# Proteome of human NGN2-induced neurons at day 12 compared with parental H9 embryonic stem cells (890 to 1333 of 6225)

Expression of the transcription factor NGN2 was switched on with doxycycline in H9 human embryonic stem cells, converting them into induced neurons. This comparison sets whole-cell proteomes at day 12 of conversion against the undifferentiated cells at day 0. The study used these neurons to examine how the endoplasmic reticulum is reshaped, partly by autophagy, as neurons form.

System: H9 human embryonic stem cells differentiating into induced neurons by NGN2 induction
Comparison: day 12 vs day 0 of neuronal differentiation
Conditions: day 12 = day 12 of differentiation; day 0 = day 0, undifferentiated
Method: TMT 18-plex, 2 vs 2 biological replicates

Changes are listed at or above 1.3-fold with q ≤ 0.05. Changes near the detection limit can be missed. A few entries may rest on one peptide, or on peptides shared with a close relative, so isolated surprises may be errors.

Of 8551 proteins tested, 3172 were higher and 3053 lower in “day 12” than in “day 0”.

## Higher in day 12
gene	protein	fold
MICALL2	MICAL-like protein 2	5.9×
E2F1	Transcription factor E2F1	5.9×
PPFIA3	Liprin-alpha-3	5.9×
CARMIL3	Capping protein, Arp2/3 and myosin-I linker protein 3	5.9×
AGAP3	Arf-GAP with GTPase, ANK repeat and PH domain-containing protein 3	5.9×
EBF2	Transcription factor COE2	5.8×
PTGR3	Prostaglandin reductase 3	5.8×
ADGRL3	Adhesion G protein-coupled receptor L3	5.8×
NACAD	NAC-alpha domain-containing protein 1	5.8×
SCAMP5	Secretory carrier-associated membrane protein 5	5.8×
EEF1AKMT1	EEF1A lysine methyltransferase 1	5.8×
CD99	CD99 antigen	5.8×
RAB8B	Ras-related protein Rab-8B	5.8×
SLC25A20	Mitochondrial carnitine/acylcarnitine carrier protein	5.8×
CADM2	Cell adhesion molecule 2	5.8×
OPHN1	Oligophrenin-1	5.8×
SIPA1L3	Signal-induced proliferation-associated 1-like protein 3	5.8×
ACTB	Isoform of P60709, Actin, cytoplasmic 1	5.8×
NCS1	Neuronal calcium sensor 1	5.7×
INKA1	PAK4-inhibitor INKA1	5.7×
ANKRD44	Serine/threonine-protein phosphatase 6 regulatory ankyrin repeat subunit B	5.7×
CNTNAP3	Contactin-associated protein-like 3	5.7×
DPYD	Dihydropyrimidine dehydrogenase [NADP(+)]	5.7×
HECW2	E3 ubiquitin-protein ligase HECW2	5.7×
VPS9D1	VPS9 domain-containing protein 1	5.7×
RAI1	Retinoic acid-induced protein 1	5.6×
MAML3	Mastermind-like protein 3	5.6×
ABHD14A-ACY1	ABHD14A-ACY1 readthrough, N-acyl-L-amino-acid amidohydrolase	5.6×
OBSCN	Obscurin	5.6×
GARNL3	GTPase-activating Rap/Ran-GAP domain-like protein 3	5.6×
MT-ND1	NADH-ubiquinone oxidoreductase chain 1	5.6×
NCAM2	Neural cell adhesion molecule 2	5.6×
CACNA1H	Voltage-dependent T-type calcium channel subunit alpha-1H	5.6×
MSI2	Isoform of Q96DH6, RNA-binding protein Musashi homolog 2	5.6×
AKT1	RAC-alpha serine/threonine-protein kinase	5.5×
HDAC6	Protein deacetylase HDAC6	5.5×
FBXL20	F-box/LRR-repeat protein 20	5.5×
APPL2	DCC-interacting protein 13-beta	5.5×
SULF2	Extracellular sulfatase Sulf-2	5.5×
RIPOR1	Rho family-interacting cell polarization regulator 1	5.5×
RBM20	RNA-binding protein 20	5.5×
SESN3	Sestrin-3	5.5×
SEPTIN3	Neuronal-specific septin-3	5.5×
GGACT	Gamma-glutamylaminecyclotransferase	5.5×
DMXL2	Isoform of Q8TDJ6, DmX-like protein 2	5.4×
CTSB	Cathepsin B	5.4×
SERPINI1	Neuroserpin	5.4×
TMTC2	Protein O-mannosyl-transferase TMTC2	5.4×
PCLO	Protein piccolo	5.4×
BMPR2	Bone morphogenetic protein receptor type-2	5.4×
HP1BP3	Heterochromatin protein 1-binding protein 3	5.4×
MRTFB	Myocardin-related transcription factor B	5.4×
MTPN	Myotrophin	5.4×
TMEM184C	Transmembrane protein 184C	5.4×
MOB3A	MOB kinase activator 3A	5.4×
CCDC167	Coiled-coil domain-containing protein 167	5.3×
COMMD3	COMM domain-containing protein 3	5.3×
GLCCI1	Glucocorticoid-induced transcript 1 protein	5.3×
ACTA1	Actin, alpha skeletal muscle	5.3×
BSN	Protein bassoon	5.3×
RFTN1	Raftlin	5.3×
PPP1R3E	Protein phosphatase 1 regulatory subunit 3E	5.3×
FKBP7	Peptidyl-prolyl cis-trans isomerase FKBP7	5.3×
ZKSCAN1	Zinc finger protein with KRAB and SCAN domains 1	5.2×
MYO5A	Unconventional myosin-Va	5.2×
NUCKS1	Nuclear ubiquitous casein and cyclin-dependent kinase substrate 1	5.2×
CELSR2	Cadherin EGF LAG seven-pass G-type receptor 2	5.2×
NDUFS5	NADH dehydrogenase [ubiquinone] iron-sulfur protein 5	5.2×
ANTXR2	Anthrax toxin receptor 2	5.2×
LMTK3	Serine/threonine-protein kinase LMTK3	5.2×
MSANTD4	Myb/SANT-like DNA-binding domain-containing protein 4	5.2×
CBFA2T2	Protein CBFA2T2	5.2×
LAMA1	Laminin subunit alpha-1	5.2×
DENND1B	DENN domain-containing protein 1B	5.2×
HES6	Transcription cofactor HES-6	5.2×
DLL3	Delta-like protein 3	5.2×
CMTM7	CKLF-like MARVEL transmembrane domain-containing protein 7	5.2×
KCTD8	BTB/POZ domain-containing protein KCTD8	5.1×
CCP110	Centriolar coiled-coil protein of 110 kDa	5.1×
UNC5C	Netrin receptor UNC5C	5.1×
CHRD	Chordin	5.1×
SEMA4F	Semaphorin-4F	5.1×
AMOT	Angiomotin	5.1×
ADARB2	Double-stranded RNA-specific editase B2	5.1×
FUCA1	Tissue alpha-L-fucosidase	5.1×
FYN	Tyrosine-protein kinase Fyn	5.1×
CACNG5	Voltage-dependent calcium channel gamma-5 subunit	5.1×
ACHE	Acetylcholinesterase	5.1×
SMPD1	Sphingomyelin phosphodiesterase	5.1×
FAM171A2	Protein FAM171A2	5.1×
CYB5R1	NADH-cytochrome b5 reductase 1	5.1×
PHF21B	PHD finger protein 21B	5×
APBA1	Amyloid-beta A4 precursor protein-binding family A member 1	5×
STX12	Syntaxin-12	5×
CDH13	Cadherin-13	5×
XKR6	XK-related protein 6	5×
FAS	Tumor necrosis factor receptor superfamily member 6	4.9×
PIP5K1C	Phosphatidylinositol 4-phosphate 5-kinase type-1 gamma	4.9×
CRTC1	CREB-regulated transcription coactivator 1	4.9×
SLC25A52	Mitochondrial nicotinamide adenine dinucleotide transporter SLC25A52	4.9×
SH3BGRL3	SH3 domain-binding glutamic acid-rich-like protein 3	4.9×
SEZ6L2	Seizure 6-like protein 2	4.9×
OPTN	Optineurin	4.9×
SCARB2	Lysosome membrane protein 2	4.9×
CORO1A	Coronin-1A	4.9×
MANEAL	Glycoprotein endo-alpha-1,2-mannosidase-like protein	4.9×
SAT2	Thialysine N-epsilon-acetyltransferase	4.9×
GAMT	Guanidinoacetate N-methyltransferase	4.9×
SS18L1	Calcium-responsive transactivator	4.9×
BACC1	BPTF-associated chromatin complex component 1	4.9×
CLGN	Calmegin	4.9×
GPRIN1	G protein-regulated inducer of neurite outgrowth 1	4.9×
ARHGAP9	Rho GTPase-activating protein 9	4.9×
PEX19	Peroxisomal biogenesis factor 19	4.9×
PTGS2	Prostaglandin G/H synthase 2	4.9×
PODXL2	Podocalyxin-like protein 2	4.9×
NGFR	Tumor necrosis factor receptor superfamily member 16	4.8×
PURG	Purine-rich element-binding protein gamma	4.8×
PABIR2	PABIR family member 2	4.8×
DOCK3	Dedicator of cytokinesis protein 3	4.8×
TRIM3	Tripartite motif-containing protein 3	4.8×
SPIRE2	Protein spire homolog 2	4.8×
APMAP	Adipocyte plasma membrane-associated protein	4.8×
SOS2	Son of sevenless homolog 2	4.8×
PLGRKT	Plasminogen receptor (KT)	4.8×
SCAPER	S phase cyclin A-associated protein in the endoplasmic reticulum	4.8×
NLGN2	Neuroligin-2	4.8×
LIG4	DNA ligase 4	4.8×
LYSMD1	LysM and putative peptidoglycan-binding domain-containing protein 1	4.8×
POTEI	POTE ankyrin domain family member I	4.8×
PPM1L	Protein phosphatase 1L	4.8×
DDHD2	Triacylglycerol hydrolase DDHD2	4.8×
MN1	Transcriptional activator MN1	4.8×
TRIO	Triple functional domain protein	4.8×
BAG1	BAG family molecular chaperone regulator 1	4.7×
EFR3B	Protein EFR3 homolog B	4.7×
PLEKHA6	Pleckstrin homology domain-containing family A member 6	4.7×
ENC1	Ectoderm-neural cortex protein 1	4.7×
ABR	Active breakpoint cluster region-related protein	4.7×
CROT	Peroxisomal carnitine O-octanoyltransferase	4.7×
NUDT14	Uridine diphosphate glucose pyrophosphatase NUDT14	4.7×
PDLIM4	PDZ and LIM domain protein 4	4.7×
SNAP91	Clathrin coat assembly protein AP180	4.7×
NID2	Nidogen-2	4.7×
LZTS1	Leucine zipper putative tumor suppressor 1	4.7×
ASAH1	Acid ceramidase	4.7×
AIDA	Axin interactor, dorsalization-associated protein	4.7×
EFNB2	Ephrin-B2	4.7×
MAP1B	Microtubule-associated protein 1B	4.7×
CACNB3	Voltage-dependent L-type calcium channel subunit beta-3	4.7×
PLA2G6	85/88 kDa calcium-independent phospholipase A2	4.6×
SLC25A25	Mitochondrial adenyl nucleotide antiporter SLC25A25	4.6×
SEPTIN5	Septin-5	4.6×
FBXO41	F-box only protein 41	4.6×
SSBP3	Single-stranded DNA-binding protein 3	4.6×
PDXP	Chronophin	4.6×
KHDRBS2	KH domain-containing, RNA-binding, signal transduction-associated protein 2	4.6×
RBL2	Retinoblastoma-like protein 2	4.5×
SOX11	Transcription factor SOX-11	4.5×
CYB5R4	Cytochrome b5 reductase 4	4.5×
IFIT5	Interferon-induced protein with tetratricopeptide repeats 5	4.5×
SLC25A36	Solute carrier family 25 member 36	4.5×
ABCA5	Cholesterol transporter ABCA5	4.5×
PORCN	Protein-serine O-palmitoleoyltransferase porcupine	4.5×
DPP10	Inactive dipeptidyl peptidase 10	4.5×
VPS26B	Vacuolar protein sorting-associated protein 26B	4.4×
UNC45B	Protein unc-45 homolog B	4.4×
KATNAL1	Katanin p60 ATPase-containing subunit A-like 1	4.4×
CTNNA2	Catenin alpha-2	4.4×
MEF2A	Myocyte-specific enhancer factor 2A	4.4×
EPDR1	Mammalian ependymin-related protein 1	4.4×
H1-10	Histone H1.10	4.4×
ACP2	Lysosomal acid phosphatase	4.4×
ASAP1	Arf-GAP with SH3 domain, ANK repeat and PH domain-containing protein 1	4.4×
YAF2	YY1-associated factor 2	4.4×
MECOM	Histone-lysine N-methyltransferase MECOM	4.4×
HYCC2	Hyccin 2	4.4×
RCN1	Reticulocalbin-1	4.4×
PPP1R3F	Protein phosphatase 1 regulatory subunit 3F	4.4×
USP40	Ubiquitin carboxyl-terminal hydrolase 40	4.4×
WLS	Protein wntless homolog	4.4×
FBXL7	F-box/LRR-repeat protein 7	4.4×
EPHB2	Ephrin type-B receptor 2	4.4×
NEK7	Serine/threonine-protein kinase Nek7	4.4×
POMT2	Protein O-mannosyl-transferase 2	4.3×
CPEB4	Cytoplasmic polyadenylation element-binding protein 4	4.3×
CD81	CD81 antigen	4.3×
TMEM62	Transmembrane protein 62	4.3×
HMGB2	High mobility group protein B2	4.3×
YOD1	Ubiquitin thioesterase OTU1	4.3×
ANKRD13A	Ankyrin repeat domain-containing protein 13A	4.3×
RABEP2	Rab GTPase-binding effector protein 2	4.3×
BBS2	BBSome complex member BBS2	4.3×
IDH2	Isocitrate dehydrogenase [NADP], mitochondrial	4.3×
PSD3	PH and SEC7 domain-containing protein 3	4.3×
DCXR	L-xylulose reductase	4.3×
CSMD1	CUB and sushi domain-containing protein 1	4.3×
LPGAT1	Acyl-CoA:lysophosphatidylglycerol acyltransferase 1	4.3×
ARHGAP6	Rho GTPase-activating protein 6	4.3×
AMPH	Amphiphysin	4.3×
SCCPDH	Saccharopine dehydrogenase-like oxidoreductase	4.3×
PACC1	Proton-activated chloride channel	4.3×
ARHGEF11	Rho guanine nucleotide exchange factor 11	4.3×
JAKMIP2	Janus kinase and microtubule-interacting protein 2	4.3×
TMTC4	Protein O-mannosyl-transferase TMTC4	4.3×
TTBK1	Tau-tubulin kinase 1	4.3×
TBC1D24	TBC1 domain family member 24	4.3×
AK1	Adenylate kinase isoenzyme 1	4.2×
CLCN4	H(+)/Cl(-) exchange transporter 4	4.2×
BEND5	BEN domain-containing protein 5	4.2×
ARHGAP21	Rho GTPase-activating protein 21	4.2×
FRRS1L	DOMON domain-containing protein FRRS1L	4.2×
REEP2	Receptor expression-enhancing protein 2	4.2×
PLPPR3	Phospholipid phosphatase-related protein type 3	4.2×
LDB1	LIM domain-binding protein 1	4.2×
A0A6Q8PFP0	readthrough, Cyclin N-terminal domain-containing protein	4.2×
ZFHX3	Zinc finger homeobox protein 3	4.2×
MAPK8IP1	C-Jun-amino-terminal kinase-interacting protein 1	4.2×
CXXC5	CXXC-type zinc finger protein 5	4.2×
MBD2	Methyl-CpG-binding domain protein 2	4.2×
NUDT19	Acyl-coenzyme A diphosphatase NUDT19	4.2×
SPECC1L	Cytospin-A	4.2×

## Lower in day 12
gene	description	fold
RAB3B	Ras-related protein Rab-3B	4.7×
RBM19	Probable RNA-binding protein 19	4.7×
KIT	Mast/stem cell growth factor receptor Kit	4.7×
ARAP1	Arf-GAP with Rho-GAP domain, ANK repeat and PH domain-containing protein 1	4.7×
MAOA	Amine oxidase [flavin-containing] A	4.7×
SKA2	Spindle and kinetochore-associated protein 2	4.6×
CPXM1	Probable carboxypeptidase X1	4.6×
DEF6	Differentially expressed in FDCP 6 homolog	4.6×
NUP35	Nucleoporin NUP35	4.6×
MTFR2	Mitochondrial fission regulator 2	4.6×
BRMS1	Breast cancer metastasis-suppressor 1	4.6×
RRAS2	Ras-related protein R-Ras2	4.6×
SPOUT1	28S rRNA (uridine-N(3))-methyltransferase	4.6×
POLRMT	DNA-directed RNA polymerase, mitochondrial	4.6×
ALKBH1	Nucleic acid dioxygenase ALKBH1	4.6×
MYBBP1A	Myb-binding protein 1A	4.6×
ESF1	ESF1 homolog	4.6×
ZHX2	Zinc fingers and homeoboxes protein 2	4.6×
MAGEA4	Melanoma-associated antigen 4	4.6×
DNAJB6	DnaJ homolog subfamily B member 6	4.6×
NOL11	Nucleolar protein 11	4.6×
KNOP1	Lysine-rich nucleolar protein 1	4.6×
JADE1	Protein Jade-1	4.6×
HSPB8	Heat shock protein beta-8	4.6×
DEPDC1	DEP domain-containing protein 1A	4.6×
FABP7	Fatty acid-binding protein, brain	4.6×
MUTYH	Adenine DNA glycosylase	4.6×
CCDC14	Coiled-coil domain-containing protein 14	4.6×
ARFGEF3	Brefeldin A-inhibited guanine nucleotide-exchange protein 3	4.6×
PARD6B	Partitioning defective 6 homolog beta	4.6×
ZNF93	Zinc finger protein 93	4.6×
UBE2C	Ubiquitin-conjugating enzyme E2 C	4.6×
CPT1A	Carnitine O-palmitoyltransferase 1, liver isoform	4.5×
NUP153	Nuclear pore complex protein Nup153	4.5×
MYO5C	Unconventional myosin-Vc	4.5×
EHD4	EH domain-containing protein 4	4.5×
CDC6	Cell division control protein 6 homolog	4.5×
TRIM45	E3 ubiquitin-protein ligase TRIM45	4.5×
SGO2	Shugoshin 2	4.5×
MTRR	Methionine synthase reductase	4.5×
CRABP2	Cellular retinoic acid-binding protein 2	4.5×
NPAT	Protein NPAT	4.5×
NOL10	Nucleolar protein 10	4.5×
NMI	N-myc-interactor	4.5×
NOB1	RNA-binding protein NOB1	4.4×
GPRC5B	G-protein coupled receptor family C group 5 member B	4.4×
COBL	Protein cordon-bleu	4.4×
L3HYPDH	Trans-3-hydroxy-L-proline dehydratase	4.4×
PAK1	Serine/threonine-protein kinase PAK 1	4.4×
C12orf60	Uncharacterized protein C12orf60	4.4×
PHLPP1	PH domain leucine-rich repeat-containing protein phosphatase 1	4.4×
DDX28	Probable ATP-dependent RNA helicase DDX28	4.4×
PSMB9	Proteasome subunit beta type-9	4.4×
FBXO5	F-box only protein 5	4.4×
SLC27A6	Long-chain fatty acid transport protein 6	4.4×
ERAL1	GTPase Era, mitochondrial	4.3×
ARPC1B	Actin-related protein 2/3 complex subunit 1B	4.3×
PLAAT3	Phospholipase A and acyltransferase 3	4.3×
TRUB2	Pseudouridylate synthase TRUB2, mitochondrial	4.3×
FAM111A	Serine protease FAM111A	4.3×
PDE9A	High affinity cGMP-specific 3',5'-cyclic phosphodiesterase 9A	4.3×
OSBPL10	Oxysterol-binding protein-related protein 10	4.3×
SLC6A15	Sodium-dependent neutral amino acid transporter B(0)AT2	4.3×
EEF2K	Eukaryotic elongation factor 2 kinase	4.3×
C1GALT1C1	C1GALT1-specific chaperone 1	4.3×
PLCG2	1-phosphatidylinositol 4,5-bisphosphate phosphodiesterase gamma-2	4.3×
FBXL6	F-box/LRR-repeat protein 6	4.3×
DAB1	Disabled homolog 1	4.3×
BAK1	Bcl-2 homologous antagonist/killer	4.3×
OAT	Ornithine aminotransferase, mitochondrial	4.3×
CLU	Clusterin	4.3×
B3GALT1	Beta-1,3-galactosyltransferase 1	4.3×
PUS1	Pseudouridylate synthase 1 homolog	4.3×
DTNA	Dystrobrevin alpha	4.2×
LAMC3	Laminin subunit gamma-3	4.2×
HSPB1	Heat shock protein beta-1	4.2×
ZFHX2	Zinc finger homeobox protein 2	4.2×
GPC3	Glypican-3	4.2×
NOP2	28S rRNA (cytosine(4447)-C(5))-methyltransferase	4.2×
PRORP	Mitochondrial ribonuclease P catalytic subunit	4.2×
HK2	Hexokinase-2	4.2×
JMJD1C	Probable JmjC domain-containing histone demethylation protein 2C	4.2×
RAD54L	DNA repair and recombination protein RAD54-like	4.2×
RRP7A	Ribosomal RNA-processing protein 7 homolog A	4.2×
CD2AP	CD2-associated protein	4.2×
FRMD8	FERM domain-containing protein 8	4.2×
PKN3	Serine/threonine-protein kinase N3	4.2×
ZNF836	Zinc finger protein 836	4.1×
SYNGR2	Synaptogyrin-2	4.1×
BRCA2	Breast cancer type 2 susceptibility protein	4.1×
DHDDS	Dehydrodolichyl diphosphate synthase complex subunit DHDDS	4.1×
RRP1	Ribosomal RNA processing protein 1 homolog A	4.1×
TRDMT1	tRNA (cytosine(38)-C(5))-methyltransferase	4.1×
PLS3	Plastin-3	4.1×
PARVB	Beta-parvin	4.1×
FN1	Fibronectin	4.1×
PAK1IP1	p21-activated protein kinase-interacting protein 1	4.1×
NME4	Nucleoside diphosphate kinase, mitochondrial	4.1×
NOL6	Nucleolar protein 6	4.1×
FERMT1	Fermitin family homolog 1	4.1×
NQO2	Ribosyldihydronicotinamide dehydrogenase [quinone]	4.1×
REXO2	Oligoribonuclease, mitochondrial	4.1×
ZCCHC7	Zinc finger CCHC domain-containing protein 7	4.1×
RAB11FIP1	Rab11 family-interacting protein 1	4.1×
TYSND1	Peroxisomal leader peptide-processing protease	4.1×
TPX2	Targeting protein for Xklp2	4.1×
CENPE	Centromere-associated protein E	4×
NUS1	Dehydrodolichyl diphosphate synthase complex subunit NUS1	4×
MCL1	Induced myeloid leukemia cell differentiation protein Mcl-1	4×
UTP18	U3 small nucleolar RNA-associated protein 18 homolog	4×
LRRC59	Leucine-rich repeat-containing protein 59	4×
SMTN	Smoothelin	4×
RPUSD3	Mitochondrial mRNA pseudouridine synthase RPUSD3	4×
EIF2D	Eukaryotic translation initiation factor 2D	4×
WDHD1	WD repeat and HMG-box DNA-binding protein 1	4×
XYLT2	Xylosyltransferase 2	4×
HS6ST2	Heparan-sulfate 6-O-sulfotransferase 2	4×
DDR1	Epithelial discoidin domain-containing receptor 1	4×
EOGT	EGF domain-specific O-linked N-acetylglucosamine transferase	4×
DHX33	ATP-dependent RNA helicase DHX33	4×
PAPSS2	Bifunctional 3'-phosphoadenosine 5'-phosphosulfate synthase 2	4×
CARMIL2	Capping protein, Arp2/3 and myosin-I linker protein 2	4×
EPHB4	Ephrin type-B receptor 4	4×
DTL	Denticleless protein homolog	4×
PTPRK	Receptor-type tyrosine-protein phosphatase kappa	4×
TSR1	Pre-rRNA-processing protein TSR1 homolog	4×
METTL25	Probable methyltransferase-like protein 25	4×
NOC2L	Nucleolar complex protein 2 homolog	4×
PRKCZ	Protein kinase C zeta type	3.9×
PRKCQ	Protein kinase C theta type	3.9×
ZCCHC9	Zinc finger CCHC domain-containing protein 9	3.9×
UCK2	Uridine-cytidine kinase 2	3.9×
EPHA2	Ephrin type-A receptor 2	3.9×
SETD6	N-lysine methyltransferase SETD6	3.9×
PDCD11	Protein RRP5 homolog	3.9×
TTC27	Tetratricopeptide repeat protein 27	3.9×
PWP2	Periodic tryptophan protein 2 homolog	3.9×
CARNMT1	Carnosine N-methyltransferase	3.9×
NGRN	Neugrin	3.9×
LAMB2	Laminin subunit beta-2	3.9×
NDC1	Nucleoporin NDC1	3.9×
KCMF1	E3 ubiquitin-protein ligase KCMF1	3.9×
MELK	Maternal embryonic leucine zipper kinase	3.9×
TRIP10	Cdc42-interacting protein 4	3.9×
PLA2G4A	Cytosolic phospholipase A2	3.9×
MORF4L1	Mortality factor 4-like protein 1	3.9×
KIF22	Kinesin-like protein KIF22	3.9×
GMNN	Geminin	3.9×
DNTTIP2	Deoxynucleotidyltransferase terminal-interacting protein 2	3.9×
CRYBG1	Beta/gamma crystallin domain-containing protein 1	3.9×
ICE2	Little elongation complex subunit 2	3.9×
PNP	Purine nucleoside phosphorylase	3.9×
ARHGEF10	Rho guanine nucleotide exchange factor 10	3.9×
GNL3	Guanine nucleotide-binding protein-like 3	3.9×
HMGA2	High mobility group protein HMGI-C	3.9×
TCF7L1	Transcription factor 7-like 1	3.9×
CDC42EP3	Cdc42 effector protein 3	3.9×
NAF1	H/ACA ribonucleoprotein complex non-core subunit NAF1	3.9×
NHSL1	NHS-like protein 1	3.8×
TAGLN2	Transgelin-2	3.8×
RAD51AP1	RAD51-associated protein 1	3.8×
AAAS	Aladin	3.8×
DNMT3A	DNA (cytosine-5)-methyltransferase 3A	3.8×
SAPCD2	Suppressor APC domain-containing protein 2	3.8×
PGGHG	Protein-glucosylgalactosylhydroxylysine glucosidase	3.8×
GNL3L	Guanine nucleotide-binding protein-like 3-like protein	3.8×
UTP4	U3 small nucleolar RNA-associated protein 4 homolog	3.8×
MASTL	Serine/threonine-protein kinase greatwall	3.8×
PDIA5	Protein disulfide-isomerase A5	3.8×
RBBP8	DNA endonuclease RBBP8	3.8×
TUBA1C	Tubulin alpha-1C chain	3.8×
PLEKHG4	Puratrophin-1	3.8×
ARHGAP23	Rho GTPase-activating protein 23	3.7×
RESF1	Retroelement silencing factor 1	3.7×
SRPK1	SRSF protein kinase 1	3.7×
RSL24D1	Probable ribosome biogenesis protein RLP24	3.7×
SUMF1	Formylglycine-generating enzyme	3.7×
NT5DC1	5'-nucleotidase domain-containing protein 1	3.7×
DDX55	ATP-dependent RNA helicase DDX55	3.7×
TIMM17A	Mitochondrial import inner membrane translocase subunit Tim17-A	3.7×
SDAD1	Protein SDA1 homolog	3.7×
FGD5	FYVE, RhoGEF and PH domain-containing protein 5	3.7×
CLUH	Clustered mitochondria protein homolog	3.7×
BOP1	Ribosome biogenesis protein BOP1	3.7×
CENPF	Centromere protein F	3.7×
AIFM2	Ferroptosis suppressor protein 1	3.7×
MCCC1	Methylcrotonoyl-CoA carboxylase subunit alpha, mitochondrial	3.7×
MTERF3	Transcription termination factor 3, mitochondrial	3.7×
TNS3	Tensin-3	3.7×
CENPU	Centromere protein U	3.7×
KIF11	Kinesin-like protein KIF11	3.7×
LSG1	Large subunit GTPase 1 homolog	3.7×
MTFP1	Mitochondrial fission process protein 1	3.7×
KIF18A	Kinesin-like protein KIF18A	3.7×
RIOK1	Serine/threonine-protein kinase RIO1	3.7×
KANK1	KN motif and ankyrin repeat domain-containing protein 1	3.6×
FUOM	Fucose mutarotase	3.6×
TNFRSF21	Tumor necrosis factor receptor superfamily member 21	3.6×
CCNB2	G2/mitotic-specific cyclin-B2	3.6×
TNIP2	TNFAIP3-interacting protein 2	3.6×
HACL1	2-hydroxyacyl-CoA lyase 1	3.6×
LASP1	LIM and SH3 domain protein 1	3.6×
PRMT3	Protein arginine N-methyltransferase 3	3.6×
MRM3	rRNA methyltransferase 3, mitochondrial	3.6×
NEK2	Serine/threonine-protein kinase Nek2	3.6×
ZNF706	Zinc finger protein 706	3.6×
ZNF106	Zinc finger protein 106	3.6×
KIF20A	Kinesin-like protein KIF20A	3.6×
DCAF13	DDB1- and CUL4-associated factor 13	3.6×
CUL4A	Cullin-4A	3.6×
DLGAP1	Disks large-associated protein 1	3.6×
SKA1	SKA complex subunit 1	3.6×
PKMYT1	Membrane-associated tyrosine- and threonine-specific cdc2-inhibitory kinase	3.6×
CHAF1A	Chromatin assembly factor 1 subunit A	3.6×
LRIG1	Leucine-rich repeats and immunoglobulin-like domains protein 1	3.6×
MGAT5B	Alpha-1,6-mannosylglycoprotein 6-beta-N-acetylglucosaminyltransferase B	3.6×
GOLM1	Golgi membrane protein 1	3.6×
PSAT1	Phosphoserine aminotransferase	3.6×
CDCA2	Cell division cycle-associated protein 2	3.6×
TES	Testin	3.6×
BTF3	Transcription factor BTF3	3.6×
MTA3	Metastasis-associated protein MTA3	3.6×